== Homo sapiens B-lymphocyte antigen CD20 (MS4A1) ==

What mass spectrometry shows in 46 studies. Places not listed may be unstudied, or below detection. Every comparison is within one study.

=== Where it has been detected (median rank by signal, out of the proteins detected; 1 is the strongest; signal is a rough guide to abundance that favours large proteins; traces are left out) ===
  tonsil	no. 260 of 5000 (1 study)
  SD-1 cells	no. 360 of 5700 (1 study)
  naive B cells	no. 350 of 3300 (2 studies, 290 to 420)
  OSU-CLL cells	no. 200 of 840 (1 study)
  JeKo-1 cells	no. 1100 of 5500 (1 study)
  B cells	no. 820 of 2900 (3 studies, 320 to 920)
  Burkitt lymphoma tumor	no. 1100 of 4900 (1 study)
  HMy2.C1R cells	no. 1500 of 7700 (1 study)
  Ramos cells	no. 1100 of 4500 (5 studies, 560 to 1700)
  peripheral blood mononuclear cells	no. 1400 of 5900 (3 studies, 1100 to 2000)
  lymphoblastoid cells	no. 1100 of 3600 (2 studies, 760 to 1500)
  spleen	no. 1100 of 3200 (1 study)
  gastric tumor tissue immune cells	no. 790 of 1600 (1 study)
  chronic lymphocytic leukemia cells	no. 1300 of 3800 (3 studies, 860 to 1300)
  T2 cells	no. 1500 of 4700 (1 study)
  metastatic pancreatic ductal adenocarcinoma tumor	no. 2400 of 7000 (1 study)
  melanoma	no. 2500 of 7300 (1 study)
  C1R cells	no. 1500 of 2200 (1 study)
  T cells	no. 2500 of 4000 (1 study)
  RC-K8 cells	no. 3900 of 7800 (1 study)
  lung tumor	no. 4000 of 6800 (2 studies, 3800 to 4100)

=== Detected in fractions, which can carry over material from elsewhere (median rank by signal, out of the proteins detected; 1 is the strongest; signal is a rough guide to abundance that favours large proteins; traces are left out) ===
  P493-6 cells, membranes	no. 5 of 2700 (1 study)
  C91/PL cells, virions (Homo sapiens with Human T-lymphotropic virus 1)	no. 74 of 2100 (1 study)
  activated naive B cells, organelles	no. 37 of 470 (1 study)
  regulatory T cells, extracellular vesicles	no. 57 of 840 (1 study)
  CD4+ T cells, extracellular vesicles	no. 73 of 1000 (1 study)
  CD8+ T cells, extracellular vesicles	no. 67 of 580 (1 study)
  natural killer cells, extracellular vesicles	no. 110 of 700 (1 study)
  BJAB cells, cell surface	no. 210 of 940 (1 study)
  TOM-1 cells, cell surface	no. 520 of 2300 (1 study)
  EBV B lymphoblastoid cells, cell surface	no. 580 of 2700 (1 study)

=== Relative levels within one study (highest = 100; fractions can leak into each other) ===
  TOM-1 cells cell surface 100, EBV B lymphoblastoid cells cell surface 98, BV-173 cells cell surface 44
  COG-LL-356h cells 100, CCRF-SB cells 79, MN-60 cells 52, MHH-CALL-4 cells 52, down to Jurkat cells 1

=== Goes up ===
  24 h after BCR stimulation vs before stimulation — primary chronic lymphocytic leukemia B cells from peripheral blood of patients, cultured ex vivo — 1.9× (n=6)
  96 h after BCR stimulation vs before stimulation — primary chronic lymphocytic leukemia B cells from peripheral blood of patients, cultured ex vivo — 2.6× (n=6)
  triciribine (24 h) vs DMSO (24 h) — human KASUMI-2 acute lymphoblastic leukemia cells — 1.8× (n=4)
  EZH2 inhibitor vs DMSO — human SU-DHL-6 diffuse large B cell lymphoma cells — 3.2× (n=4)
  DOT1L inhibitor plus EZH2 inhibitor vs DMSO — human SU-DHL-6 diffuse large B cell lymphoma cells — 3.9× (n=4)

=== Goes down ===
  EBV infection (14 days) vs uninfected — primary B cells isolated from human peripheral blood and cultured — 1.3× (n=3)
  EBV infection (28 days) vs uninfected — primary B cells isolated from human peripheral blood and cultured — 1.5× (n=3)

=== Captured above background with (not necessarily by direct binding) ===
  galectin-9 IP vs isotype IgG IP — anti-galectin-9 immunoprecipitates from human monocyte-derived dendritic cells vs anti-IgG isotype control immunoprecipitates from human monocyte-derived dendritic cells — quantified only in Gal9 IP (n=3)

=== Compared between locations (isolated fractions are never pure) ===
  membrane/organelle fraction vs cytosol, resting cells — Homo sapiens CD4+ T cells — 2.1× higher (n=3)
  RS4;11 B-ALL cells vs EBV B lymphoblastoid cells — Homo sapiens cell surface — quantified only in EBV B cells (n=3)

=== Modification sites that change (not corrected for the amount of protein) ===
  S231 phosphorylation (P11836): 30 min anti-IgM stimulation vs unstimulated, both with DMSO solvent — human BL-2 Burkitt lymphoma cells — 1.8× higher (n=2)
  S36 phosphorylation (P11836): 30 min anti-IgM stimulation vs unstimulated, both with DMSO solvent — human BL-2 Burkitt lymphoma cells — 1.3× higher (n=2)
  S7 phosphorylation (P11836): 30 min anti-IgM stimulation vs unstimulated, both with DMSO solvent — human BL-2 Burkitt lymphoma cells — 1.5× higher (n=2)
  T11 phosphorylation (P11836): 30 min anti-IgM stimulation vs unstimulated, both with DMSO solvent — human BL-2 Burkitt lymphoma cells — 1.4× higher (n=2)
  T11 phosphorylation (P11836): additional 10% serum (10 min) vs untreated — human SU-DHL-4 cells — 3.6× higher (n=4)
  T239 phosphorylation (P11836): 30 min anti-IgM stimulation vs unstimulated, both with DMSO solvent — human BL-2 Burkitt lymphoma cells — 2.8× higher (n=2)
  T3 phosphorylation (P11836): 30 min anti-IgM stimulation vs unstimulated, both with DMSO solvent — human BL-2 Burkitt lymphoma cells — 1.3× higher (n=2)